## Proteins in decellularized extracellular matrix from normal human prefrontal cortex (1 to 173 of 347)

Normal human prefrontal cortex was stripped of cells with Triton X-100 followed by deoxycholate, and the remaining extracellular matrix was analysed by label-free mass spectrometry. Brain matrix is unusual in having little fibrillar collagen outside blood vessels and the meninges.

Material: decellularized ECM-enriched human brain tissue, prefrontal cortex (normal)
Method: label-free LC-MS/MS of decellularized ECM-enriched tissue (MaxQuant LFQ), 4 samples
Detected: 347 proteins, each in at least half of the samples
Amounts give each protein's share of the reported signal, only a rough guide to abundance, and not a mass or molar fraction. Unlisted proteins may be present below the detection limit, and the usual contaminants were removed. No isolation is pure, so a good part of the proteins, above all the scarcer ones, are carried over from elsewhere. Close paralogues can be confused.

Rank	Symbol	Description	Amount (%)	Detected in	Usual location
1	PLP1	Myelin proteolipid protein	17	4/4	cell membrane and myelin membrane
2	COL4A2	Collagen alpha-2(IV) chain	6.9	4/4	secreted and extracellular space
3	LAMB2	Laminin subunit beta-2	5.7	4/4	secreted and extracellular space
4	HSPG2	Basement membrane-specific heparan sulfate proteoglycan core protein	5.6	4/4	secreted and extracellular space
5	TUBA1B	Tubulin alpha-1B chain	4.9	4/4	cytoplasm and cytoskeleton
6	LAMC1	Laminin subunit gamma-1	4.8	4/4	secreted and extracellular space
7	COL1A2	Collagen alpha-2(I) chain	4.4	4/4	secreted and extracellular space
8	COL4A1	Collagen alpha-1(IV) chain	3.9	4/4	secreted and extracellular space
9	LAMA5	Laminin subunit alpha-5	2.7	4/4	secreted and extracellular space
10	COL6A1	Collagen alpha-1(VI) chain	2.6	4/4	secreted and extracellular space
11	TINAGL1	Tubulointerstitial nephritis antigen-like	2.2	4/4	secreted
12	COL6A3	Collagen alpha-3(VI) chain	2.1	4/4	secreted and extracellular space
13	ACTG1	Actin, cytoplasmic 2	1.9	4/4	cytoplasm and cytoskeleton
14	LAMA2	Laminin subunit alpha-2	1.8	4/4	secreted and extracellular space
15	COL6A2	Collagen alpha-2(VI) chain	1.5	4/4	secreted and extracellular space
16	TUBB4B	Tubulin beta-4B chain	1.4	4/4	cytoplasm and cytoskeleton
17	FBN1	Fibrillin-1	1.4	4/4	secreted and extracellular space
18	MBP	Myelin basic protein	1.3	4/4	myelin membrane and nucleus
19	GFAP	Glial fibrillary acidic protein	1.2	4/4	cytoplasm
20	COL1A1	Collagen alpha-1(I) chain	1.2	4/4	secreted and extracellular space
21	VIM	Vimentin	1.2	4/4	cytoplasm and cytoskeleton
22	DPYSL2	Dihydropyrimidinase-related protein 2	0.94	4/4	cytoplasm and cytosol
23	FGB	Fibrinogen beta chain	0.85	4/4	secreted
24	FGG	Fibrinogen gamma chain	0.83	4/4	secreted
25	FN1	Fibronectin	0.73	4/4	secreted and extracellular space
26	PLEC	Plectin	0.55	4/4	cytoplasm and cytoskeleton
27	MOG	Myelin-oligodendrocyte glycoprotein	0.53	4/4	cell membrane
28	TGM2	Protein-glutamine gamma-glutamyltransferase 2	0.52	4/4	cytoplasm and cytosol
29	CLDN11	Claudin-11	0.51	4/4	cell junction and tight junction
30	TUBA1A/TUBA3E	Tubulin alpha-1A chain	0.48	4/4	cytoplasm and cytoskeleton
31	AGRN	Agrin	0.48	4/4	secreted and extracellular space
32	EEF1A1P5/EEF1A1	Putative elongation factor 1-alpha-like 3	0.46	4/4	cytoplasm
33	HSP90AB1	Heat shock protein HSP 90-beta	0.45	3/4	cytoplasm and melanosome
34	SYN1	Synapsin-1	0.43	4/4	synapse and Golgi
35	YWHAZ	14-3-3 protein zeta/delta	0.39	4/4	cytoplasm and melanosome
36	NID1	Nidogen-1	0.39	4/4	secreted and extracellular space
37	CLU	Clusterin	0.35	4/4	secreted and cytoplasm
38	TUBB	Tubulin beta chain	0.34	4/4	cytoplasm and cytoskeleton
39	HNRNPK	Heterogeneous nuclear ribonucleoprotein K	0.33	4/4	cytoplasm and nucleus
40	SPTBN1	Spectrin beta chain, non-erythrocytic 1	0.28	4/4	cytoplasm and cytoskeleton
41	H4C1	Histone H4	0.28	4/4	nucleus and chromosome
42	TUBB4A	Tubulin beta-4A chain	0.26	4/4	cytoplasm and cytoskeleton
43	CKB	Creatine kinase B-type	0.26	4/4	cytoplasm and cytosol
44	FLNA	Filamin-A	0.26	4/4	cytoplasm and cell cortex
45	COL12A1	Collagen alpha-1(XII) chain	0.25	4/4	secreted and extracellular space
46	CAV1	Caveolin-1	0.22	4/4	Golgi and cell membrane
47	NID2	Nidogen-2	0.22	4/4	secreted and extracellular space
48	CNP	2',3'-cyclic-nucleotide 3'-phosphodiesterase	0.22	4/4	membrane and melanosome
49	H1-2	Histone H1.2	0.21	4/4	nucleus and chromosome
50	FGA	Fibrinogen alpha chain	0.21	4/4	secreted
51	SLC4A1	Band 3 anion transport protein	0.21	4/4	cell membrane and basolateral cell membrane
52	TUBB2A	Tubulin beta-2A chain	0.21	4/4	cytoplasm and cytoskeleton
53	HNRNPA2B1	Heterogeneous nuclear ribonucleoproteins A2/B1	0.19	4/4	nucleus and nucleoplasm
54	GNB2	Guanine nucleotide-binding protein G(I)/G(S)/G(T) subunit beta-2	0.19	4/4	cytoplasm and perinuclear region
55	GNAI2	Guanine nucleotide-binding protein G(i) subunit alpha-2	0.18	3/4	cytoplasm and cytoskeleton
56	TUBA4A	Tubulin alpha-4A chain	0.18	4/4	cytoplasm and cytoskeleton
57	HBB	Hemoglobin subunit beta	0.17	4/4	
58	SH3GL2	Endophilin-A1	0.17	4/4	cytoplasm and membrane
59	STXBP1	Syntaxin-binding protein 1	0.17	4/4	cytoplasm and cytosol
60	FTH1	Ferritin heavy chain	0.16	4/4	cytoplasm and lysosome
61	ATP5F1A	ATP synthase F(1) complex subunit alpha, mitochondrial	0.16	4/4	mitochondrion and cell membrane
62	DYNC1H1	Cytoplasmic dynein 1 heavy chain 1	0.16	3/4	cytoplasm and cytoskeleton
63	ACTN1	Alpha-actinin-1	0.16	4/4	cytoplasm and cytoskeleton
64	HSPA8	Heat shock cognate 71 kDa protein	0.16	4/4	cytoplasm and melanosome
65	PTGDS	Prostaglandin-H2 D-isomerase	0.15	4/4	rough endoplasmic reticulum and nucleus
66	PKM	Pyruvate kinase PKM	0.15	4/4	cytoplasm and nucleus
67	YWHAG	14-3-3 protein gamma	0.15	3/4	cytoplasm and cytosol
68	NEFM	Neurofilament medium polypeptide	0.14	4/4	cytoplasm and cytoskeleton
69	YWHAB	14-3-3 protein beta/alpha	0.14	4/4	cytoplasm and melanosome
70	UBA52/RPS27A/UBB/…	Ubiquitin-ribosomal protein eL40 fusion protein	0.14	3/4	cytoplasm and nucleus
71	EMILIN1	EMILIN-1	0.14	4/4	secreted and extracellular space
72	H2BC13/H2BC14/H2BC15/…	Histone H2B type 1-L	0.13	3/4	nucleus and chromosome
73	LAMB1	Laminin subunit beta-1	0.13	4/4	secreted and extracellular space
74	PSAP	Prosaposin	0.13	4/4	lysosome and secreted
75	COL3A1	Collagen alpha-1(III) chain	0.13	3/4	secreted and extracellular space
76	ATP5F1B	ATP synthase F(1) complex subunit beta, mitochondrial	0.12	4/4	mitochondrion
77	YWHAH	14-3-3 protein eta	0.11	3/4	
78	NEFL	Neurofilament light polypeptide	0.1	4/4	cell projection and axon
79	SPTAN1	Spectrin alpha chain, non-erythrocytic 1	0.1	4/4	cytoplasm and cytoskeleton
80	YWHAE	14-3-3 protein epsilon	0.1	3/4	nucleus and cytoplasm
81	YWHAQ	14-3-3 protein theta	0.1	3/4	cytoplasm
82	TUFM	Elongation factor Tu, mitochondrial	0.1	4/4	mitochondrion
83	H2AC14/H2AC12/H2AJ/…	Histone H2A type 1-J	0.1	4/4	nucleus and chromosome
84	GPM6A	Neuronal membrane glycoprotein M6-a	0.097	3/4	cell membrane and cell projection
85	TUBB3	Tubulin beta-3 chain	0.097	4/4	cytoplasm and cytoskeleton
86	VDAC1	Non-selective voltage-gated ion channel VDAC1	0.091	4/4	mitochondrion and cell membrane
87	CAVIN1	Caveolae-associated protein 1	0.089	3/4	membrane and caveola
88	LAMA4	Laminin subunit alpha-4	0.087	4/4	secreted and extracellular space
89	VDAC2	Non-selective voltage-gated ion channel VDAC2	0.087	4/4	mitochondrion and membrane
90	COL4A4	Collagen alpha-4(IV) chain	0.086	4/4	secreted and extracellular space
91	CLTC	Clathrin heavy chain 1	0.085	3/4	cytoplasmic vesicle membrane and membrane
92	INA	Alpha-internexin	0.085	4/4	
93	HNRNPA3	Heterogeneous nuclear ribonucleoprotein A3	0.082	3/4	nucleus
94	CFL1	Cofilin-1	0.08	4/4	nucleus and cytoplasm
95	CRYAB	Alpha-crystallin B chain	0.075	4/4	cytoplasm and nucleus
96	SYN2	Synapsin-2	0.074	4/4	synapse
97	CANX	Calnexin	0.074	2/4	endoplasmic reticulum and mitochondrion
98	MYH9	Myosin-9	0.073	3/4	cytoplasm and cytoskeleton
99	PCBP1	Poly(rC)-binding protein 1	0.073	4/4	nucleus and cytoplasm
100	NAMPT	Nicotinamide phosphoribosyltransferase	0.071	3/4	nucleus and cytoplasm
101	MAP2	Microtubule-associated protein 2	0.07	3/4	cytoplasm and cytoskeleton
102	FTL	Ferritin light chain	0.069	4/4	cytoplasmic vesicle and autophagosome
103	HSP90AA1	Heat shock protein HSP 90-alpha	0.067	2/4	nucleus and cytoplasm
104	TPPP	Tubulin polymerization-promoting protein	0.066	4/4	Golgi and cytoplasm
105	RAN	GTP-binding nuclear protein Ran	0.065	4/4	nucleus and cytoplasm
106	ACTA1/ACTC1/ACTA2/…	Actin, alpha skeletal muscle	0.064	4/4	cytoplasm and cytoskeleton
107	TAGLN3	Transgelin-3	0.062	3/4	
108	GNAO1	Guanine nucleotide-binding protein G(o) subunit alpha	0.061	4/4	cell membrane and membrane
109	TNS1	Tensin-1	0.061	3/4	cell surface and cell junction
110	CAVIN2	Caveolae-associated protein 2	0.06	3/4	cytoplasm and cytosol
111	PURA	Transcriptional activator protein Pur-alpha	0.059	4/4	nucleus
112	ATP1A1	Sodium/potassium-transporting ATPase subunit alpha-1	0.058	4/4	cell membrane and basolateral cell membrane
113	HNRNPH1	Heterogeneous nuclear ribonucleoprotein H	0.058	3/4	nucleus and nucleoplasm
114	STOM	Stomatin	0.057	4/4	cell membrane and cytoplasm
115	HSPB1	Heat shock protein beta-1	0.057	4/4	cytoplasm and nucleus
116	SLC25A4	ADP/ATP translocase 1	0.057	4/4	mitochondrion and membrane
117	SEPTIN7	Septin-7	0.056	4/4	cytoplasm and chromosome
118	IDH2	Isocitrate dehydrogenase [NADP], mitochondrial	0.056	4/4	mitochondrion
119	CAMK2A	Calcium/calmodulin-dependent protein kinase type II subunit alpha	0.054	4/4	synapse and postsynaptic density
120	GAPDH	Glyceraldehyde-3-phosphate dehydrogenase	0.053	4/4	cytoplasm and cytosol
121	COL18A1	Collagen alpha-1(XVIII) chain	0.052	3/4	secreted and extracellular space
122	ATP2A2	Sarcoplasmic/endoplasmic reticulum calcium ATPase 2	0.051	3/4	endoplasmic reticulum and sarcoplasmic reticulum membrane
123	HNRNPU	Heterogeneous nuclear ribonucleoprotein U	0.05	3/4	nucleus and chromosome
124	PDXK	Pyridoxal kinase	0.049	3/4	cytoplasm and cytosol
125	MYO1C	Unconventional myosin-Ic	0.049	3/4	cytoplasm and nucleus
126	HNRNPM	Heterogeneous nuclear ribonucleoprotein M	0.048	3/4	nucleus and nucleolus
127	VWF	von Willebrand factor	0.044	4/4	secreted and extracellular space
128	RPL27A	Large ribosomal subunit protein uL15	0.043	4/4	cytoplasm
129	FSCN1	Fascin	0.043	3/4	cytoplasm and cytosol
130	PFKL	ATP-dependent 6-phosphofructokinase, liver type	0.043	3/4	cytoplasm
131	TLN1	Talin-1	0.043	3/4	cell projection and ruffle membrane
132	CD81	CD81 antigen	0.042	4/4	cell membrane and basolateral cell membrane
133	RPS8	Small ribosomal subunit protein eS8	0.042	4/4	cytoplasm and membrane
134	WDR1	WD repeat-containing protein 1	0.042	3/4	cytoplasm and cytoskeleton
135	DSTN	Destrin	0.041	2/4	
136	HSPA1B/HSPA1A	Heat shock 70 kDa protein 1B	0.041	3/4	cytoplasm and cytoskeleton
137	SLC1A3	Excitatory amino acid transporter 1	0.041	4/4	cell membrane
138	C1QC	Complement C1q subcomponent subunit C	0.04	2/4	secreted and cell surface
139	SLC1A2	Excitatory amino acid transporter 2	0.04	4/4	cell membrane
140	SLC2A1	Solute carrier family 2, facilitated glucose transporter member 1	0.039	4/4	cell membrane and melanosome
141	CRMP1	Dihydropyrimidinase-related protein 1	0.039	3/4	cytoplasm and cytoskeleton
142	FUS	RNA-binding protein FUS	0.039	4/4	nucleus
143	RPL18	Large ribosomal subunit protein eL18	0.038	4/4	cytoplasm and cytosol
144	MSN	Moesin	0.038	4/4	cell membrane and cytoplasm
145	SAMHD1	Deoxynucleoside triphosphate triphosphohydrolase SAMHD1	0.038	3/4	nucleus and chromosome
146	DDX17	Probable ATP-dependent RNA helicase DDX17	0.037	4/4	nucleus and nucleolus
147	PCBP2/PCBP3	Poly(rC)-binding protein 2	0.036	4/4	nucleus and cytoplasm
148	PLEKHB1	Pleckstrin homology domain-containing family B member 1	0.036	4/4	membrane and cytoplasm
149	PYGB	Glycogen phosphorylase, brain form	0.035	3/4	
150	CNDP2	Cytosolic non-specific dipeptidase	0.035	3/4	cytoplasm
151	HK1	Hexokinase-1	0.035	3/4	mitochondrion and cytoplasm
152	TJP1	Tight junction protein 1	0.034	4/4	cell membrane and cell junction
153	SLC25A6	ADP/ATP translocase 3	0.034	4/4	mitochondrion and membrane
154	VDAC3	Non-selective voltage-gated ion channel VDAC3	0.034	3/4	mitochondrion and membrane
155	BGN	Biglycan	0.033	4/4	secreted and extracellular space
156	SRSF7	Serine/arginine-rich splicing factor 7	0.033	4/4	nucleus and cytoplasm
157	ARF1/ARF3	ADP-ribosylation factor 1	0.033	4/4	Golgi and synapse
158	EPDR1	Mammalian ependymin-related protein 1	0.033	3/4	lysosome and secreted
159	VPS35	Vacuolar protein sorting-associated protein 35	0.033	3/4	cytoplasm and membrane
160	HSPA12B	Heat shock 70 kDa protein 12B	0.033	3/4	
161	GIMAP1	GTPase IMAP family member 1	0.032	2/4	endoplasmic reticulum and Golgi
162	HBA1	Hemoglobin subunit alpha	0.032	4/4	
163	SEPTIN2	Septin-2	0.032	4/4	cytoplasm and cytoskeleton
164	TGFBI	Transforming growth factor-beta-induced protein ig-h3	0.032	3/4	secreted and extracellular space
165	HNRNPD	Heterogeneous nuclear ribonucleoprotein D0	0.032	3/4	nucleus and cytoplasm
166	FHL1	Four and a half LIM domains protein 1	0.031	4/4	cytoplasm and nucleus
167	LAMA1	Laminin subunit alpha-1	0.031	4/4	secreted and extracellular space
168	PGAM1	Phosphoglycerate mutase 1	0.029	2/4	
169	RPL4	Large ribosomal subunit protein uL4	0.029	3/4	cytoplasm
170	ALDOA	Fructose-bisphosphate aldolase A	0.028	3/4	cytoplasm and myofibril
171	AKR1C1/AKR1C2	Aldo-keto reductase family 1 member C1	0.028	3/4	cytoplasm and cytosol
172	ATP1B1	Sodium/potassium-transporting ATPase subunit beta-1	0.027	3/4	cell membrane and apical cell membrane
173	HNRNPA0	Heterogeneous nuclear ribonucleoprotein A0	0.027	3/4	nucleus

After myelin proteolipid protein, basement-membrane proteins lead the list: collagen IV α1/α2, laminins α5, β2 and γ1, perlecan, and TINAGL1. Collagen I and VI and fibrillin-1 also rank highly, likely from vessel walls and meninges. Fibrinogen and the red-cell anion exchanger band 3 indicate retained blood.